TBC1D13 (TBC1 domain family member 13) in Homo sapiens (entries 1 to 275 of 550)

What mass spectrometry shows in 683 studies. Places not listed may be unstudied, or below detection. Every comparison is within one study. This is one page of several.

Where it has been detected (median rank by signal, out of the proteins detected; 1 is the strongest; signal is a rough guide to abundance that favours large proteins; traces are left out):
* lung microvascular endothelial cells | rank 310 of 4600 (1 study)
* mature monocyte-derived dendritic cells | rank 540 of 3800 (1 study)
* QBI-293 cells | rank 750 of 7000 (1 study)
* mature monocyte-derived dendritic cells (Homo sapiens with human herpesvirus 1) | rank 600 of 3800 (1 study)
* monocyte-derived mature dendritic cells | rank 620 of 3900 (1 study)
* monocyte-derived mature dendritic cells (Homo sapiens with Human alphaherpesvirus 2) | rank 650 of 3900 (1 study)
* monocyte-derived mature dendritic cells (Homo sapiens with Human alphaherpesvirus 1) | rank 660 of 3900 (1 study)
* mature monocyte-derived dendritic cells (Homo sapiens with human herpesvirus 2) | rank 720 of 3800 (1 study)
* frontal lobe | rank 710 of 3000 (1 study)
* Hs 578T cells | rank 1000 of 5500 (1 study)
* kidney tubulointerstitium | rank 1200 of 6800 (1 study)
* platelets | rank 870 of 3300 (6 studies, 290 to 1200)
* kidney organoids | rank 980 of 4200 (1 study)
* RC-K8 cells | rank 1400 of 7800 (1 study)
* brain organoids (Homo sapiens with Oropouche virus) | rank 1200 of 5200 (1 study)
* retinal pigment epithelium | rank 1400 of 7100 (1 study)
* blood platelets | rank 890 of 2600 (4 studies, 820 to 1000)
* MDA-MB-231-LM2 cells | rank 1300 of 5600 (1 study)
* HCCLM3 cells | rank 1400 of 5800 (1 study)
* iPSC-derived neuronal cells | rank 1600 of 7600 (1 study)
* HFFF-TERT fibroblasts (Homo sapiens with human cytomegalovirus) | rank 1500 of 5800 (1 study)
* MRC-5 cells | rank 1500 of 5900 (1 study)
* MRC-5 cells (Homo sapiens with Simian adenovirus Y25 with Severe acute respiratory syndrome coronavirus 2) | rank 1600 of 5900 (1 study)
* RKO cells | rank 1700 of 6500 (6 studies, 1300 to 3100)
* leukemic stem/progenitor cells | rank 1800 of 7800 (1 study)
* telencephalic organoids | rank 1600 of 5900 (1 study)
* MO3.13 cells | rank 1200 of 3200 (1 study)
* THP-1 macrophages (Homo sapiens with Vaccinia virus) | rank 1800 of 7200 (1 study)
* NCI-H1568 cells | rank 1800 of 7200 (1 study)
* iPSC-derived neural cells | rank 2000 of 8300 (1 study)
* glioma stem cells | rank 1800 of 7000 (3 studies, 1100 to 4000)
* iPSC-derived midbrain progenitor cells | rank 1800 of 6700 (1 study)
* A549 cells (Homo sapiens with Severe acute respiratory syndrome coronavirus 2) | rank 1700 of 6000 (2 studies, 1500 to 1900)
* skin-derived mast cells | rank 1400 of 4100 (1 study)
* OCI-Ly1 cells | rank 2100 of 7900 (1 study)
* RD cells | rank 2000 of 7700 (2 studies, 1700 to 2400)
* cholangiocytes | rank 2000 of 7500 (1 study)
* 1321N1 cells | rank 2400 of 11000 (1 study)
* endothelial colony forming cells | rank 2200 of 8300 (1 study)
* lentoid bodies | rank 2200 of 8700 (1 study)
* HPNE cells | rank 1700 of 4900 (1 study)
* mobilized peripheral blood CD34+ cells | rank 2200 of 8300 (1 study)
* intrahepatic cholangiocarcinoma cell lines | rank 1300 of 2700 (1 study)
* hTERT RPE-1 cells | rank 2100 of 7100 (3 studies, 1600 to 3500)
* blood outgrowth endothelial cells | rank 2300 of 8300 (1 study)
* head and neck squamous cell carcinoma tumor | rank 2400 of 9200 (1 study)
* teratoma | rank 1500 of 3400 (1 study)
* cardiac endothelial cells | rank 2300 of 8400 (1 study)
* T24 cells | rank 2200 of 7700 (2 studies, 1300 to 3100)
* iPSC-derived dopaminergic neurons | rank 2400 of 8800 (1 study)
* mesangial cells | rank 2100 of 6800 (1 study)
* neural progenitor cells | rank 2200 of 7300 (3 studies, 1900 to 2300)
* SK-MEL-28 cells | rank 2700 of 11000 (1 study)
* soleus muscle | rank 2000 of 5800 (1 study)
* H460 cells | rank 2100 of 6500 (1 study)
* dental pulp stem cells | rank 1700 of 4400 (1 study)
* GAMG cells | rank 2200 of 7000 (2 studies, 1800 to 2600)
* microglia | rank 2200 of 7200 (1 study)
* iPSC-derived retinal pigment epithelium | rank 2300 of 7600 (1 study)
* liver endothelial cells | rank 2400 of 8400 (1 study)
* colon | rank 1800 of 4800 (3 studies, 1500 to 4100)
* double-positive cells | rank 2000 of 5800 (1 study)
* cardiac fibroblasts | rank 1700 of 3900 (1 study)
* H1299 cells | rank 2300 of 7300 (3 studies, 1700 to 2800)
* NT2-D1 cells | rank 1900 of 4800 (1 study)
* A-498 cells | rank 2300 of 7400 (1 study)
* placenta barrier model | rank 2300 of 7000 (1 study)
* dermal microvascular endothelial cells | rank 2200 of 6700 (2 studies, 1500 to 2900)
* aortic endothelial cells | rank 2100 of 6100 (2 studies, 1800 to 2500)
* iPSC-derived midbrain dopaminergic neurons | rank 2200 of 6800 (2 studies, 2200 to 2300)
* lymphoma cell lines | rank 2600 of 9100 (1 study)
* OECM-1 cells | rank 2200 of 6700 (1 study)
* foreskin fibroblasts | rank 2300 of 7200 (1 study)
* TEX cells | rank 2200 of 6800 (1 study)
* pleura | rank 2000 of 5500 (1 study)
* 293T cells (Homo sapiens with Severe acute respiratory syndrome coronavirus 2) | rank 2400 of 7600 (1 study)
* lung endothelial cells | rank 2600 of 8500 (1 study)
* brain endothelial cells | rank 2600 of 8500 (1 study)
* kidney endothelial cells | rank 2600 of 8500 (1 study)
* synovial fibroblasts | rank 2200 of 6000 (1 study)
* LM2 cells | rank 2400 of 7400 (1 study)
* HEK293T cells (Homo sapiens with Severe acute respiratory syndrome coronavirus 2) | rank 2000 of 5200 (1 study)
* brain microvascular endothelial cells | rank 2000 of 4900 (5 studies, 1700 to 2700)
* brain | rank 1900 of 4700 (3 studies, 1900 to 4400)
* WM239A cells | rank 2400 of 7200 (1 study)
* cancer-associated fibroblasts | rank 2400 of 6700 (2 studies, 2100 to 2600)
* cardiac organoids | rank 2100 of 5200 (2 studies, 1800 to 2300)
* adipocytes | rank 1800 of 3700 (2 studies, 1700 to 1800)
* BT-549 cells | rank 2400 of 7000 (3 studies, 1100 to 2800)
* dermal lymphatic endothelial cells | rank 2000 of 4600 (1 study)
* LGG275 astrocytoma cells | rank 2100 of 5300 (1 study)
* JJN-3 cells | rank 2700 of 8400 (1 study)
* embryoid bodies | rank 2500 of 7200 (1 study)
* BJ-5ta cells | rank 2300 of 6400 (1 study)
* blood | rank 1700 of 3400 (1 study)
* cytotrophoblast progenitor cells | rank 1600 of 2900 (1 study)
* T47D cells | rank 2200 of 5600 (3 studies, 1600 to 3200)
* stem cell-derived cardiomyocyte aggregates | rank 1800 of 4000 (1 study)
* hepatic progenitor cells | rank 1700 of 3400 (1 study)
* THP-1 macrophages | rank 2100 of 4900 (7 studies, 1600 to 2800)
* neurons | rank 2200 of 5800 (1 study)
* 143B cells | rank 2000 of 4500 (1 study)
* HEK293A cells | rank 1900 of 4400 (1 study)
* HUVEC | rank 2400 of 6500 (5 studies, 1800 to 2900)
* MDA-MB-231 cells | rank 2200 of 5800 (20 studies, middle half 1900 to 2800)
* kidney cortex | rank 2000 of 4600 (2 studies, 1700 to 2300)
* NCI-H2030 cells | rank 2300 of 6200 (1 study)
* pancreatic cancer cells | rank 2500 of 7000 (2 studies, 2000 to 3000)
* iPSC-derived myoblasts | rank 2300 of 5700 (1 study)
* embryonic stem cells | rank 2700 of 8100 (4 studies, 1700 to 3500)
* BT-474 cells | rank 2200 of 5600 (3 studies, 1400 to 4100)
* fibroblasts (Homo sapiens with human cytomegalovirus) | rank 2400 of 6600 (1 study)
* blood neutrophils | rank 1900 of 4000 (6 studies, 720 to 3200)
* MNT-1 cells | rank 2300 of 5800 (2 studies, 1700 to 2900)
* cerebral organoids | rank 2400 of 6100 (6 studies, 1400 to 3500)
* NALM-6 cells | rank 2700 of 8100 (1 study)
* U-87 MG cells | rank 2700 of 7900 (2 studies, 2500 to 2900)
* EA.hy926 cells | rank 2700 of 7900 (2 studies, 2400 to 3100)
* bone marrow mesenchymal stromal cells | rank 2300 of 5800 (1 study)
* cortical organoids | rank 2100 of 4900 (4 studies, 1700 to 3600)
* HepG2 cells | rank 2600 of 7200 (14 studies, middle half 2000 to 2900)
* 293T cells | rank 2300 of 5400 (2 studies, 2100 to 2400)
* kidney | rank 2000 of 4200 (4 studies, 1900 to 2800)
* stem cell-derived islets | rank 2100 of 4700 (1 study)
* HEK293T cells | rank 2400 of 5800 (35 studies, middle half 2000 to 2700)
* Huh7 cells (Homo sapiens with Severe acute respiratory syndrome coronavirus 2) | rank 2400 of 5900 (2 studies, 2000 to 2800)
* HEK293 cells | rank 2600 of 7000 (32 studies, middle half 2200 to 3400)
* Flp-In T-REx 293 cells | rank 2900 of 8300 (1 study)
* MAST109 cells | rank 2900 of 8700 (1 study)
* SNU-423 cells | rank 2600 of 6600 (1 study)
* CD34+ hematopoietic stem/progenitor cells | rank 2600 of 7000 (1 study)
* LPS141 cells | rank 2600 of 6600 (1 study)
* AC16 cells | rank 2600 of 6500 (2 studies, 2500 to 2600)
* RPE1 cells | rank 1700 of 2900 (1 study)
* A549 cells (Homo sapiens with Simian adenovirus Y25 with Severe acute respiratory syndrome coronavirus 2) | rank 2500 of 6400 (1 study)
* temporal lobe | rank 2000 of 3800 (1 study)
* T-REx-293 cells | rank 2700 of 7100 (2 studies, 2300 to 3100)
* SaOS-2 cells | rank 2400 of 5400 (2 studies, 2200 to 2500)
* ES-2 cells | rank 2200 of 4800 (1 study)
* endothelial cells | rank 2100 of 4300 (1 study)
* U937 cells | rank 2600 of 6400 (3 studies, 2300 to 3000)
* granulosa cells | rank 2400 of 5700 (1 study)
* DAOY cells | rank 2500 of 5900 (2 studies, 1900 to 3100)
* neural stem cells | rank 3000 of 8400 (2 studies, 2800 to 3200)
* cervical squamous cell carcinoma cells | rank 2600 of 6300 (1 study)
* A375 cells | rank 2500 of 6000 (12 studies, middle half 2100 to 2900)
* ovarian clear cell carcinoma cells | rank 2500 of 6100 (1 study)
* gingival fibroblasts (Homo sapiens with Human alphaherpesvirus 1) | rank 2300 of 5200 (1 study)
* BLM cells | rank 2900 of 7700 (1 study)
* iPSC-derived macrophages | rank 2400 of 5300 (3 studies, 1700 to 2700)
* HFF-1 cells | rank 2600 of 6500 (2 studies, 2300 to 2900)
* myotubes | rank 2300 of 4800 (1 study)
* midbrain organoids | rank 2600 of 6300 (1 study)
* HFFF2 cells | rank 2700 of 6700 (1 study)
* iPSC-derived astrocytes (Homo sapiens with JC polyomavirus) | rank 2900 of 7600 (1 study)
* high-grade glioma | rank 2200 of 4600 (1 study)
* iPSC-derived microglia | rank 2700 of 6500 (3 studies, 1900 to 3900)
* myoblasts | rank 1900 of 3400 (1 study)
* K562 cells | rank 2800 of 6900 (17 studies, middle half 2100 to 3400)
* articular chondrocytes | rank 2800 of 7200 (1 study)
* peripheral blood mononuclear cells | rank 2600 of 6100 (4 studies, 1900 to 3400)
* RD cells (Homo sapiens with Enterovirus A71) | rank 1700 of 2600 (1 study)
* iPSC-derived endothelial cells | rank 2700 of 6700 (1 study)
* mammary epithelial and breast cancer cell lines | rank 2200 of 4300 (1 study)
* induced pluripotent stem cells | rank 3000 of 7800 (13 studies, middle half 2600 to 3500)
* SK-BR-3 cells | rank 2500 of 5600 (1 study)
* iPSC-derived neurons | rank 2800 of 6800 (6 studies, 2300 to 3900)
* kidney tubular epithelial cells | rank 3200 of 9200 (1 study)
* HFFF2 cells (Homo sapiens with Human betaherpesvirus 5) | rank 2800 of 6800 (1 study)
* bone marrow plasma cells | rank 2400 of 4900 (2 studies, 1900 to 2900)
* A549-hACE2 cells | rank 2800 of 6700 (1 study)
* jejunal enterocytes | rank 2700 of 6200 (1 study)
* Ishikawa cells | rank 2800 of 6800 (1 study)
* THP-1 cells | rank 2500 of 5500 (12 studies, middle half 1700 to 2900)
* pancreatic cancer cell lines | rank 2000 of 3500 (1 study)
* Huh7 xenograft tumor (Homo sapiens with Mus musculus) | rank 2300 of 4400 (1 study)
* induced neurons | rank 2800 of 6700 (4 studies, 2100 to 3000)
* NCI-H1975 cells | rank 3000 of 7900 (1 study)
* U1 cells (Homo sapiens with Human immunodeficiency virus 1) | rank 2700 of 6400 (1 study)
* A549-hACE2 cells (Homo sapiens with Severe acute respiratory syndrome coronavirus 2) | rank 2800 of 6700 (1 study)
* HUVEC-CS cells | rank 2600 of 5900 (1 study)
* coronary artery endothelial cells | rank 2400 of 4800 (2 studies, 2200 to 2500)
* SK-MEL-147 cells | rank 3100 of 8000 (1 study)
* Mast97 cells | rank 3200 of 8700 (1 study)
* BT40 cells | rank 2400 of 4600 (1 study)
* MM6 cells | rank 2700 of 5900 (1 study)
* Huh-7 Lunet cells | rank 1800 of 2700 (1 study)
* germinal vesicle oocytes | rank 2700 of 6000 (1 study)
* HFFF-TERT fibroblasts (Homo sapiens with Human betaherpesvirus 5) | rank 2900 of 7000 (2 studies, 2000 to 3800)
* SUM159PT cells | rank 2700 of 6000 (4 studies, 1600 to 3000)
* OCI-AML3 cells | rank 2300 of 4300 (3 studies, 910 to 3700)
* skin fibroblasts | rank 2300 of 4100 (4 studies, 2200 to 3300)
* 1BR3-hTERT cells | rank 3000 of 7400 (1 study)
* Huh7 cells | rank 3100 of 7900 (6 studies, 2300 to 3500)
* osteoblasts | rank 3000 of 7100 (1 study)
* peripheral blood leukocytes | rank 2200 of 4100 (1 study)
* LS180 cells | rank 3700 of 11000 (1 study)
* HT-1080 cells | rank 2500 of 5000 (5 studies, 820 to 3700)
* perirhinal cortex | rank 2500 of 4900 (1 study)
* osteosarcoma cells | rank 3000 of 7100 (1 study)
* AC16 cells (Homo sapiens with Severe acute respiratory syndrome coronavirus 2) | rank 2400 of 4400 (1 study)
* JHOC-5 cells | rank 2900 of 6900 (2 studies, 2700 to 3200)
* naive pluripotent stem cells | rank 2300 of 4300 (1 study)
* PANC-1 cells | rank 3200 of 7800 (3 studies, 2000 to 3200)
* H1792 cells | rank 1900 of 2900 (1 study)
* dermal fibroblasts | rank 2700 of 5700 (8 studies, middle half 1800 to 3600)
* heart left ventricle | rank 3000 of 6800 (2 studies, 2800 to 3100)
* SH-SY5Y cells | rank 3100 of 7500 (11 studies, middle half 3000 to 3400)
* LUHMES cells | rank 2500 of 4700 (2 studies, 2100 to 2900)
* ECRF24 cells | rank 2100 of 3300 (1 study)
* cultured adipocytes | rank 2800 of 6000 (1 study)
* Mono-Mac-6 cells | rank 2800 of 6000 (1 study)
* mesenchymal stem cells | rank 3000 of 6900 (2 studies, 2800 to 3200)
* iPSC-derived podocytes | rank 2100 of 3400 (1 study)
* hESC-derived organoids | rank 3100 of 7200 (1 study)
* temporal cortex | rank 2700 of 5300 (1 study)
* KURAMOCHI cells | rank 2600 of 5100 (1 study)
* HPAF-II cells | rank 2600 of 4900 (1 study)
* pericytes (Homo sapiens with Human immunodeficiency virus 1 with Severe acute respiratory syndrome coronavirus 2) | rank 2900 of 6500 (1 study)
* A673 cells | rank 2800 of 5900 (2 studies, 2300 to 3400)
* SK-N-SH cells (Homo sapiens with Severe acute respiratory syndrome coronavirus 2) | rank 2500 of 4600 (1 study)
* lung adenocarcinoma cells | rank 3100 of 7100 (2 studies, 2900 to 3200)
* stem cell-derived cerebral organoids | rank 2700 of 5600 (1 study)
* GP2d cells | rank 3000 of 6700 (1 study)
* valve interstitial cells | rank 3200 of 7600 (1 study)
* C-28/I2 cells | rank 2300 of 3800 (1 study)
* iPS cells | rank 3100 of 7100 (2 studies, 2800 to 3400)
* sperm | rank 3000 of 6800 (2 studies, 2000 to 4100)
* meibomian gland carcinoma cells | rank 2300 of 3800 (1 study)
* neutrophils | rank 2100 of 3200 (3 studies, 1800 to 2300)
* Hep3B2.1-7 cells | rank 3000 of 6600 (1 study)
* NB1 cells | rank 3400 of 8300 (2 studies, 3200 to 3600)
* CD4+CCR6+ T cells | rank 2600 of 5000 (1 study)
* HMy2.C1R cells | rank 3300 of 7700 (1 study)
* A375R cells | rank 2800 of 5600 (1 study)
* medulla oblongata | rank 2000 of 2900 (1 study)
* NCI-H929 cells | rank 3500 of 8500 (1 study)
* pericytes (Homo sapiens with Severe acute respiratory syndrome coronavirus 2) | rank 3000 of 6500 (1 study)
* AML cells | rank 2900 of 5800 (4 studies, 2700 to 3700)
* MV4-11 cells | rank 3100 of 6700 (5 studies, 2800 to 3500)
* IGROV1 cells | rank 2700 of 5200 (1 study)
* MEG-01 cells | rank 3200 of 7300 (2 studies, 2800 to 3700)
* fibroblasts (Homo sapiens with Murine respirovirus) | rank 3200 of 7300 (1 study)
* MIA PaCa-2 cells | rank 3000 of 6100 (8 studies, middle half 2200 to 3100)
* myoblasts (Homo sapiens with Zika virus) | rank 2200 of 3300 (1 study)
* BeWo b30 cells | rank 2400 of 4000 (1 study)
* PSN1 cells | rank 3600 of 8900 (1 study)
* pluripotent stem cells | rank 2900 of 5600 (1 study)
* pericytes | rank 3100 of 6500 (1 study)
* iPSC-derived cardiac cells | rank 3200 of 6800 (1 study)
* cancer cell lines | rank 3100 of 6600 (1 study)
* MOLM-13 cells | rank 3300 of 7600 (2 studies, 3200 to 3500)
* fibroblasts | rank 3200 of 6800 (5 studies, 2800 to 4100)
* ARPE-19 cells | rank 3100 of 6600 (2 studies, 2700 to 3500)
* U2OS cells | rank 3100 of 6600 (13 studies, middle half 2300 to 3200)
* glioblastoma cells | rank 3300 of 7200 (3 studies, 2000 to 4300)
* lung | rank 3600 of 8800 (3 studies, 3500 to 3900)
* SK-OV-3 cells | rank 2700 of 4900 (2 studies, 2200 to 3200)
* MEL202 R625G-DEG cells | rank 3400 of 7900 (1 study)
* bone marrow mesenchymal stem cells | rank 3200 of 7100 (1 study)
* A549-ACE2 cells (Homo sapiens with Severe acute respiratory syndrome coronavirus 2) | rank 2900 of 5700 (2 studies, 2600 to 3200)
* pancreatic neuroendocrine neoplasm | rank 3200 of 7000 (1 study)
* peripheral blood leukemia cells | rank 2900 of 5600 (3 studies, 2900 to 3600)
* breast tumor | rank 3200 of 6700 (1 study)
* hepatocyte-like cells | rank 2200 of 3300 (1 study)
* D283 Med cells | rank 3800 of 9600 (1 study)
* skeletal muscle myotubes | rank 2300 of 3400 (2 studies, 2200 to 2400)
* Caco-2 cells | rank 2900 of 5700 (4 studies, 2300 to 4400)
* medulloblastoma | rank 3400 of 7700 (2 studies, 3100 to 3700)
* differentiated neural progenitor cells | rank 3000 of 5900 (1 study)
* UT-7 cells | rank 3000 of 5900 (1 study)
* CA1 region of hippocampus | rank 2900 of 5300 (1 study)
* liver | rank 3100 of 6100 (5 studies, 1600 to 4200)
* Kasumi-1 cells | rank 2600 of 4500 (3 studies, 2200 to 3500)
* Flp-In 293 cells | rank 3500 of 7700 (1 study)